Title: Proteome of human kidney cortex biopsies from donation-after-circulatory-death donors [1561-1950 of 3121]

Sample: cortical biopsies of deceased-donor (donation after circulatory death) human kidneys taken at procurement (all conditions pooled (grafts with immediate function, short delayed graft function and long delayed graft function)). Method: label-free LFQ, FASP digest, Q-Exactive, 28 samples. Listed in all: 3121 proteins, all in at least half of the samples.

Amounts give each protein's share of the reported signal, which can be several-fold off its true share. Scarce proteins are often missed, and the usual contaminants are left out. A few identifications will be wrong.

rank	symbol	protein_id	share (ppm)	seen_in
1561	AHSG	P02765	47	28/28
1562	LMO7	Q8WWI1	47	28/28
1563	TOR1AIP1	Q5JTV8	47	28/28
1564	DES	P17661	47	26/28
1565	PDCD6	O75340	47	28/28
1566	PDPR	Q8NCN5	47	28/28
1567	ITGB6	P18564	47	28/28
1568	CSTB	P04080	47	27/28
1569	SNX9	Q9Y5X1	47	28/28
1570	ABHD11	Q8NFV4	47	27/28
1571	XYLB	O75191	46	26/28
1572	NDUFS6	O75380	46	28/28
1573	ARHGDIB	P52566	46	27/28
1574	PRDX4	Q13162	46	27/28
1575	TSTD1	Q8NFU3	46	28/28
1576	DNAJB1	P25685	46	28/28
1577	ERGIC1	Q969X5	46	28/28
1578	DBI	P07108	46	28/28
1579	UPF1	Q92900	46	28/28
1580	FAM98B	Q52LJ0	46	28/28
1581	VPS4A	Q9UN37	46	28/28
1582	HUWE1	Q7Z6Z7	46	28/28
1583	GLA	P06280	46	26/28
1584	PGAM5	Q96HS1	46	28/28
1585	SCLY	Q96I15	45	28/28
1586	SNX4	O95219	45	28/28
1587	THEM6	Q8WUY1	45	28/28
1588	ARL2	P36404	45	26/28
1589	ENDOD1	O94919	45	28/28
1590	COPS6	Q7L5N1	45	28/28
1591	MAIP1	Q8WWC4	45	28/28
1592	SORBS3	O60504	45	28/28
1593	PALM2AKAP2	Q9Y2D5	45	28/28
1594	UBQLN1	Q9UMX0	45	28/28
1595	CCDC22	O60826	45	28/28
1596	UBE2L3/UBE2L5	P68036	45	28/28
1597	CAB39	Q9Y376	45	28/28
1598	RPS21	P63220	45	27/28
1599	POSTN	Q15063	44	28/28
1600	PSMB8	P28062	44	28/28
1601	TOLLIP	Q9H0E2	44	28/28
1602	ATPAF2	Q8N5M1	44	28/28
1603	RDH13	Q8NBN7	44	28/28
1604	SRP68	Q9UHB9	44	28/28
1605	GMPPB	Q9Y5P6	44	27/28
1606	HNRNPDL	O14979	44	28/28
1607	TPD52	P55327	44	27/28
1608	SLC47A1	Q96FL8	44	28/28
1609	SNX27	Q96L92	44	27/28
1610	RER1	O15258	44	26/28
1611	NHERF2	Q15599	44	27/28
1612	NADK2	Q4G0N4	43	28/28
1613	ACBD3	Q9H3P7	43	28/28
1614	SNTB2	Q13425	43	26/28
1615	ABLIM1	O14639	43	28/28
1616	ARFIP1	P53367	43	27/28
1617	SRPRB	Q9Y5M8	43	28/28
1618	TP53I3	Q53FA7	43	28/28
1619	BAX	Q07812	43	28/28
1620	PDLIM5	Q96HC4	43	28/28
1621	SAR1A	Q9NR31	43	28/28
1622	EIF3C/EIF3CL	Q99613	43	28/28
1623	MAGOH/MAGOHB	P61326	43	28/28
1624	GCHFR	P30047	43	25/28
1625	DDRGK1	Q96HY6	43	28/28
1626	STX3	Q13277	43	28/28
1627	ERMP1	Q7Z2K6	42	28/28
1628	CADM4	Q8NFZ8	42	27/28
1629	CA1	P00915	42	28/28
1630	OXSR1	O95747	42	28/28
1631	DERA	Q9Y315	42	27/28
1632	TIMM50	Q3ZCQ8	42	28/28
1633	MRPS31	Q92665	42	28/28
1634	VAMP3	Q15836	42	27/28
1635	RPS29	P62273	42	28/28
1636	DIAPH1	O60610	42	28/28
1637	RAB35	Q15286	42	28/28
1638	HMGN2	P05204	42	28/28
1639	CLTRN	Q9HBJ8	42	25/28
1640	ACMSD	Q8TDX5	41	28/28
1641	ROMO1	P60602	41	27/28
1642	ARL1	P40616	41	28/28
1643	AGTRAP	Q6RW13	41	28/28
1644	NT5C	Q8TCD5	41	26/28
1645	TRPM3	Q9HCF6	41	22/28
1646	IMPA1	P29218	41	27/28
1647	SLC2A5	P22732	41	28/28
1648	CLMN	Q96JQ2	41	27/28
1649	PLCG2	P16885	41	28/28
1650	CNBP	P62633	41	28/28
1651	BAG3	O95817	40	28/28
1652	ACOT7	O00154	40	27/28
1653	MVK	Q03426	40	28/28
1654	TACSTD2	P09758	40	28/28
1655	DPP7	Q9UHL4	40	28/28
1656	TMED4	Q7Z7H5	40	27/28
1657	DAP3	P51398	40	27/28
1658	SNRPC	P09234	40	26/28
1659	NAGA	P17050	40	28/28
1660	GANAB	Q14697	40	28/28
1661	SLC35A4	L0R6Q1	40	28/28
1662	SIAE	Q9HAT2	40	28/28
1663	HDAC6	Q9UBN7	40	27/28
1664	THUMPD1	Q9NXG2	40	28/28
1665	SDR39U1	Q9NRG7	40	27/28
1666	COPE	O14579	40	28/28
1667	PAK2	Q13177	40	28/28
1668	PSMD9	O00233	40	26/28
1669	GORASP2	Q9H8Y8	40	28/28
1670	ANXA13	P27216	40	24/28
1671	RNASE6	Q93091	40	28/28
1672	CKMT1A	P12532	40	27/28
1673	SUGT1	Q9Y2Z0	39	28/28
1674	SLC22A2	O15244	39	28/28
1675	DYNC1LI2	O43237	39	28/28
1676	SMIM20	Q8N5G0	39	28/28
1677	SGTA	O43765	39	28/28
1678	IGHG4	P01861	39	28/28
1679	TES	Q9UGI8	39	28/28
1680	NIF3L1	Q9GZT8	39	28/28
1681	TRIP6	Q15654	39	26/28
1682	PNPT1	Q8TCS8	39	27/28
1683	SCAMP1	O15126	39	28/28
1684	RPS6KA1	Q15418	39	25/28
1685	CDC5L	Q99459	38	28/28
1686	GSPT1/GSPT2	P15170	38	28/28
1687	CST3	P01034	38	28/28
1688	IGF2R	P11717	38	28/28
1689	REEP6	Q96HR9	38	28/28
1690	TIMM9	Q9Y5J7	38	28/28
1691	RBBP9	O75884	38	28/28
1692	MYL1/MYL3	P05976	38	28/28
1693	NCEH1	Q6PIU2	38	28/28
1694	TOM1	O60784	38	28/28
1695	CUTA	O60888	38	25/28
1696	PDAP1	Q13442	38	27/28
1697	LIN7C	Q9NUP9	38	23/28
1698	SLC5A9	Q2M3M2	38	25/28
1699	TBC1D13	Q9NVG8	37	28/28
1700	NMT1	P30419	37	28/28
1701	NDUFAF2	Q8N183	37	28/28
1702	TPR	P12270	37	28/28
1703	PARP4	Q9UKK3	37	25/28
1704	IFI30	P13284	37	27/28
1705	BSND	Q8WZ55	37	28/28
1706	MESD	Q14696	37	27/28
1707	DHODH	Q02127	37	28/28
1708	NIBAN2	Q96TA1	37	28/28
1709	GLRX5	Q86SX6	37	28/28
1710	EIF4G2	P78344	37	28/28
1711	PTCD3	Q96EY7	37	27/28
1712	EIF3K	Q9UBQ5	37	28/28
1713	PSMD8	P48556	37	28/28
1714	ANKFY1	Q9P2R3	37	28/28
1715	CLDN3	O15551	37	25/28
1716	ATP6V0A4	Q9HBG4	36	28/28
1717	MYO6	Q9UM54	36	24/28
1718	SCAMP3	O14828	36	28/28
1719	HNRNPUL1	Q9BUJ2	36	27/28
1720	ATP6V1F	Q16864	36	28/28
1721	RAB5B	P61020	36	28/28
1722	DENR	O43583	36	28/28
1723	LGALS3	P17931	36	27/28
1724	ALDH16A1	Q8IZ83	36	26/28
1725	SERPINB9	P50453	36	28/28
1726	PITPNA	Q00169	36	28/28
1727	IMPDH2	P12268	36	27/28
1728	AHSA1	O95433	36	28/28
1729	EIF3J	O75822	36	28/28
1730	RPLP1	P05386	36	24/28
1731	MYDGF	Q969H8	35	26/28
1732	ADRM1	Q16186	35	28/28
1733	FUS	P35637	35	28/28
1734	SULT1A1/SULT1A2/SULT1A4/…	P50225	35	28/28
1735	EFHD1	Q9BUP0	35	27/28
1736	ITIH2	P19823	35	27/28
1737	ATP6AP1	Q15904	35	28/28
1738	SARNP	P82979	35	28/28
1739	IMMT	Q16891	34	26/28
1740	SCO1	O75880	34	24/28
1741	UBE2M	P61081	34	28/28
1742	ELOC	Q15369	34	28/28
1743	CD151	P48509	34	27/28
1744	GMPPA	Q96IJ6	34	27/28
1745	MCTS1	Q9ULC4	34	27/28
1746	S100A13	Q99584	34	27/28
1747	COX20	Q5RI15	34	25/28
1748	PAFAH1B2	P68402	34	28/28
1749	RRAS2	P62070	34	28/28
1750	GCLC	P48506	34	28/28
1751	RBM14	Q96PK6	34	28/28
1752	GUSB	P08236	34	26/28
1753	CYP17A1	P05093	34	26/28
1754	GC	P02774	34	25/28
1755	TBCB	Q99426	33	28/28
1756	HMGN1	P05114	33	28/28
1757	MFN2	O95140	33	28/28
1758	HBD	P02042	33	20/28
1759	CDH13	P55290	33	28/28
1760	ARMT1	Q9H993	33	27/28
1761	ARL8A	Q96BM9	33	27/28
1762	TMPO	P42167	33	28/28
1763	SLC30A9	Q6PML9	33	28/28
1764	PLPP3	O14495	33	28/28
1765	INSR	P06213	33	26/28
1766	SRSF1	Q07955	33	28/28
1767	CRTAP	O75718	33	27/28
1768	UBA5	Q9GZZ9	33	26/28
1769	GPS1	Q13098	33	28/28
1770	RBPMS	Q93062	33	28/28
1771	VTA1	Q9NP79	33	25/28
1772	LMCD1	Q9NZU5	33	27/28
1773	PIN1	Q13526	33	28/28
1774	COQ5	Q5HYK3	33	27/28
1775	SNX17	Q15036	33	28/28
1776	EIF3F	O00303	33	27/28
1777	VKORC1	Q9BQB6	33	27/28
1778	EIF1AX/EIF1AY	P47813	32	28/28
1779	STXBP3	O00186	32	28/28
1780	EIF4E	P06730	32	28/28
1781	CD163	Q86VB7	32	27/28
1782	MPDU1	O75352	32	28/28
1783	SH3BGRL	O75368	32	28/28
1784	PTGDS	P41222	32	25/28
1785	RETSAT	Q6NUM9	32	27/28
1786	ERAP1	Q9NZ08	32	28/28
1787	PRMT5	O14744	32	27/28
1788	DYNLRB1	Q9NP97	32	27/28
1789	ADHFE1	Q8IWW8	32	28/28
1790	FBLIM1	Q8WUP2	32	28/28
1791	MPC1	Q9Y5U8	32	28/28
1792	S100A4	P26447	32	28/28
1793	GART	P22102	32	27/28
1794	CSNK2B	P67870	32	28/28
1795	CCDC80	Q76M96	32	17/28
1796	XPO7	Q9UIA9	31	28/28
1797	TBL1XR1	Q9BZK7	31	26/28
1798	TPP2	P29144	31	28/28
1799	CORO1A	P31146	31	27/28
1800	DUSP23	Q9BVJ7	31	26/28
1801	GMFB	P60983	31	26/28
1802	PATJ	Q8NI35	31	28/28
1803	PGM5	Q15124	31	28/28
1804	FMO5	P49326	31	27/28
1805	MRPL39	Q9NYK5	31	28/28
1806	CHMP2A	O43633	31	28/28
1807	CD14	P08571	31	28/28
1808	ESYT2	A0FGR8	31	27/28
1809	COPS2	P61201	31	28/28
1810	HEBP2	Q9Y5Z4	31	28/28
1811	MRRF	Q96E11	31	28/28
1812	HDHD2	Q9H0R4	31	28/28
1813	ADSS2	P30520	31	28/28
1814	CDH6	P55285	31	28/28
1815	TNS3	Q68CZ2	31	25/28
1816	TRMT11	Q7Z4G4	31	26/28
1817	SKIC8	Q9GZS3	31	28/28
1818	TACO1	Q9BSH4	31	28/28
1819	SLC25A22	Q9H936	31	28/28
1820	CADM1	Q9BY67	31	28/28
1821	HACL1	Q9UJ83	31	26/28
1822	UBAP2L	Q14157	31	28/28
1823	TRMT10C	Q7L0Y3	31	28/28
1824	SF3B2	Q13435	31	28/28
1825	GNA13	Q14344	31	27/28
1826	CYP20A1	Q6UW02	30	28/28
1827	SYNGR2	O43760	30	28/28
1828	SSR3	Q9UNL2	30	28/28
1829	ABCE1	P61221	30	28/28
1830	HARS1	P12081	30	28/28
1831	HS1BP3	Q53T59	30	28/28
1832	FAM3C	Q92520	30	27/28
1833	SIRT3	Q9NTG7	30	27/28
1834	TSG101	Q99816	30	26/28
1835	NAGLU	P54802	30	26/28
1836	IER3IP1	Q9Y5U9	30	24/28
1837	ADK	P55263	30	28/28
1838	MRPL11	Q9Y3B7	30	28/28
1839	ADSS1	Q8N142	30	28/28
1840	MRPS18A	Q9NVS2	30	27/28
1841	DHRS7B	Q6IAN0	30	27/28
1842	DSP	P15924	29	28/28
1843	C8G	P07360	29	27/28
1844	KRT19	P08727	29	19/28
1845	ALDH18A1	P54886	29	26/28
1846	STT3B	Q8TCJ2	29	27/28
1847	DNAJC3	Q13217	29	28/28
1848	SAR1B	Q9Y6B6	29	27/28
1849	SNX12	Q9UMY4	29	28/28
1850	BLMH	Q13867	29	28/28
1851	SDC4	P31431	29	28/28
1852	EIF3G	O75821	29	28/28
1853	VASP	P50552	29	28/28
1854	RMDN3	Q96TC7	29	28/28
1855	SNRPF	P62306	29	28/28
1856	ZMPSTE24	O75844	29	28/28
1857	SNAP23	O00161	29	26/28
1858	LTF	P02788	29	28/28
1859	PPP2R2A/PPP2R2B/PPP2R2D	P63151	29	26/28
1860	PDE12	Q6L8Q7	29	26/28
1861	DCTN4	Q9UJW0	29	27/28
1862	TM9SF3	Q9HD45	28	27/28
1863	DBN1	Q16643	28	28/28
1864	C6	P13671	28	28/28
1865	ENPP6	Q6UWR7	28	27/28
1866	H3-3A/H3-5	P84243	28	17/28
1867	ADPRS	Q9NX46	28	28/28
1868	UBA2	Q9UBT2	28	28/28
1869	PDCD5	O14737	28	28/28
1870	MRPL43	Q8N983	28	20/28
1871	TIMM8A	O60220	28	28/28
1872	XPNPEP3	Q9NQH7	28	25/28
1873	MKKS	Q9HB66	28	26/28
1874	DAZAP1	Q96EP5	28	27/28
1875	RTN3	O95197	28	28/28
1876	ETF1	P62495	28	23/28
1877	EPS15L1	Q9UBC2	28	28/28
1878	GMDS	O60547	28	28/28
1879	CD46	P15529	28	28/28
1880	PDCD10	Q9BUL8	28	27/28
1881	CDIPT	O14735	28	27/28
1882	CYRIB	Q9NUQ9	28	28/28
1883	GYG1	P46976	28	28/28
1884	VPS4B	O75351	28	26/28
1885	MCAM	P43121	28	27/28
1886	CLCN5	P51795	28	25/28
1887	SLC13A2	Q13183	28	26/28
1888	GOLGB1	Q14789	28	25/28
1889	ARG2	P78540	27	27/28
1890	PAPSS2	O95340	27	27/28
1891	CD34	P28906	27	28/28
1892	MRPL1	Q9BYD6	27	28/28
1893	DTYMK	P23919	27	28/28
1894	SLTM	Q9NWH9	27	24/28
1895	SH3GL1	Q99961	27	27/28
1896	TMX1	Q9H3N1	27	28/28
1897	H3BN98	H3BN98	27	25/28
1898	NPLOC4	Q8TAT6	27	25/28
1899	SLC35F6	Q8N357	27	28/28
1900	USP7	Q93009	27	28/28
1901	COMTD1	Q86VU5	27	28/28
1902	NNMT	P40261	27	27/28
1903	GHDC	Q8N2G8	27	27/28
1904	RHOG	P84095	27	28/28
1905	CD44	P16070	27	28/28
1906	NFU1	Q9UMS0	27	27/28
1907	PDXDC1	Q6P996	27	28/28
1908	MRPS17	Q9Y2R5	27	25/28
1909	SF1	Q15637	27	28/28
1910	NPEPL1	Q8NDH3	27	26/28
1911	CARHSP1	Q9Y2V2	26	28/28
1912	EIF3H	O15372	26	28/28
1913	TOM1L1	O75674	26	27/28
1914	RMDN1	Q96DB5	26	27/28
1915	SYNPO	Q8N3V7	26	26/28
1916	SLC1A5	Q15758	26	28/28
1917	MIPEP	Q99797	26	27/28
1918	ADH1C	P00326	26	16/28
1919	S100A9	P06702	26	27/28
1920	SBSPON	Q8IVN8	26	28/28
1921	MRPS23	Q9Y3D9	26	28/28
1922	MOB1A/MOB1B	Q9H8S9	26	26/28
1923	APOB	P04114	26	27/28
1924	RAI14	Q9P0K7	26	27/28
1925	POLDIP2	Q9Y2S7	26	26/28
1926	FKBP8	Q14318	26	26/28
1927	TM9SF4	Q92544	26	21/28
1928	NLRX1	Q86UT6	26	22/28
1929	TLN2	Q9Y4G6	26	28/28
1930	CSNK2A1/CSNK2A3	P68400	26	27/28
1931	MT-ND2	P03891	26	23/28
1932	LGALS2	P05162	26	27/28
1933	CLPX	O76031	26	28/28
1934	C8B	P07358	26	26/28
1935	PAWR	Q96IZ0	26	28/28
1936	SPG7	Q9UQ90	26	28/28
1937	TSPAN9	O75954	26	28/28
1938	SEC23IP	Q9Y6Y8	26	27/28
1939	GK2	Q14410	26	21/28
1940	CARS2	Q9HA77	26	22/28
1941	ATP1B3	P54709	26	24/28
1942	APOA2	P02652	26	27/28
1943	ANK3	Q12955	26	28/28
1944	MCEE	Q96PE7	26	28/28
1945	DNAJC8	O75937	25	27/28
1946	DUT	P33316	25	28/28
1947	COPS7A	Q9UBW8	25	28/28
1948	CASP7	P55210	25	24/28
1949	OSBPL8	Q9BZF1	25	25/28
1950	CDK5RAP3	Q96JB5	25	28/28